**Mus musculus Ccnd2 G1/S-specific cyclin-D2**

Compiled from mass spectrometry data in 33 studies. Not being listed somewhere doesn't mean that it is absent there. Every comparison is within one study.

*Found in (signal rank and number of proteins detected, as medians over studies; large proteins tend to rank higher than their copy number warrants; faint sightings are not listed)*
calvarial osteoblasts [no. 2200 of 4800 (1 study)]
B16-F10 cells [no. 3400 of 7400 (1 study)]
Th2 cells [no. 3400 of 7200 (1 study)]
cortical astrocytes [no. 3200 of 6500 (1 study)]
head [no. 3300 of 5800 (1 study)]
B16 cells [no. 3300 of 5600 (1 study)]
embryonic fibroblasts [no. 3900 of 7800 (4 studies, 2800 to 4900)]
CD8 T cells [no. 3500 of 5800 (2 studies, 2600 to 4400)]
neocortex [no. 3300 of 5100 (1 study)]
cytotoxic T cells [no. 3800 of 6600 (1 study)]
ML-1 cells [no. 4000 of 7000 (1 study)]
CD4+ T cells [no. 3800 of 6100 (1 study)]
B cells [no. 4200 of 7500 (1 study)]
embryonic cerebral cortex [no. 4000 of 6200 (2 studies, 3600 to 4400)]
embryo head [no. 4400 of 7400 (1 study)]
N9 microglia [no. 4200 of 6300 (1 study)]
γδT17 cells [no. 4200 of 6100 (1 study)]
mast cells [no. 4400 of 6600 (1 study)]
lung fibroblasts [no. 4900 of 7100 (1 study)]

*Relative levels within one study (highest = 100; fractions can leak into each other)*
fractions of neural stem cells: cytosol 100, whole 67, nucleus 18

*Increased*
LPS and IL-4 (24 h) vs naive — CD19+ B cells sorted from lymph nodes of adult C57BL/6 mice — quantified only in LPS + IL-4 (n=3)
anti-CD40 (40 h) vs naive — B cells purified from lymph nodes of adult C57BL/6 mice — quantified only in CD40 (n=3)
anti-IgM (40 h) vs naive — B cells purified from lymph nodes of adult C57BL/6 mice — quantified only in IgM (n=3)
anti-IgM + anti-CD40 (40 h) vs naive — B cells purified from lymph nodes of adult C57BL/6 mice — quantified only in IgM + CD40 (n=3)
CD3/CD28 activation for 24 h vs non-stimulated, empty vector — primary CD4+ T cells from mice transduced with an empty vector — 2.8x (n=4)
CD3/CD28 activation for 48 h vs non-stimulated, empty vector — primary CD4+ T cells from mice transduced with an empty vector — 2.6x (n=4)
CD3/CD28 stimulation for 48 h vs not stimulated, Foxk1 knockout — CD8+ T cells from wild-type mice — quantified only in KO 48 h (n=4)
4.5 h anti-CD3 restimulation vs IL-2 only, wild type — in vitro activated cytotoxic T lymphocytes from mouse, maintained in IL-2 — 2.1x (n=4)
4.5 h anti-CD3 restimulation vs IL-2 only, Usp30 knockout — in vitro activated cytotoxic T lymphocytes from mouse, maintained in IL-2 — 1.6x (n=4)
anti-CD3 restimulation (4.5 h) vs IL-2 maintained unstimulated, both untreated — mouse cytotoxic T lymphocytes (CD8+ effector T cells) expanded in culture — 1.9x (n=4)
120 h vs 0 h — mouse embryonic stem cell-derived gastruloids — quantified only in 120 h (n=3)
Ndufs4 knockout vs non-targeting control — allograft tumors of mouse melanoma cells grown in C57BL/6 mice — 1.3x (n=4)
pathogenic Th2 (TSLP + anti-GITR) vs classical Th2 polarisation, in HDAC1 knockout cells — in vitro polarised CD4+ T cells from spleen and lymph nodes of mice — 1.4x (n=4)

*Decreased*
FOXK1 overexpression vs empty vector, non-stimulated — primary CD4+ T cells from mice transduced with a Foxk1 vector vs primary CD4+ T cells from mice transduced with an empty vector — 1.8x (n=4)
late G1 (high phospho-Rb) vs G0/early G1 (low phospho-Rb) — activated OT-1 CD8 T cells expanded in culture from mouse lymph nodes, fixed and sorted by cell cycle phase — 3.5x (n=3)
cycloheximide vs none, during 4.5 h anti-CD3 restimulation, wild type — in vitro activated cytotoxic T lymphocytes from mouse, maintained in IL-2 — 270x (n=4)
cycloheximide vs none, during 4.5 h anti-CD3 restimulation, Usp30 knockout — in vitro activated cytotoxic T lymphocytes from mouse, maintained in IL-2 — 110x (n=4)
CYLD-deficient vs wild-type, day 4 of reprogramming — mouse embryonic fibroblasts and early iPSC colonies during reprogramming with Yamanaka factors — 2.1x (n=3)
E15.5 vs E14 — neocortex lysate of CD-1 mice — 1.9x (n=3)
Erk1 R84H vs wild-type Erk1, day 3 — NIH3T3 mouse fibroblast stable clones expressing human Erk1 — 2.5x (n=3)

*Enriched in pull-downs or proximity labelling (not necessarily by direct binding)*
APEX2-CDK3 proximity labeling vs control AAV — biotin-phenol proximity-labeled streptavidin pull-downs from AAV-infected primary mouse cortical neurons — quantified only in APEX2-CDK3 (n=3)

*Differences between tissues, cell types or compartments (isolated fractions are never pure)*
nucleus vs whole cell input — mouse neural stem cells — 3.4x lower (n=4)
nucleus vs cytosol — mouse neural stem cells — 5x lower (n=4)

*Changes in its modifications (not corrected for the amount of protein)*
T280 phosphorylation (P30280): 32 °C vs 37 °C, both in 350 mOsm/l medium — quiescent primary lung fibroblasts from mice, grown to confluence in culture — 1.4x lower (n=2)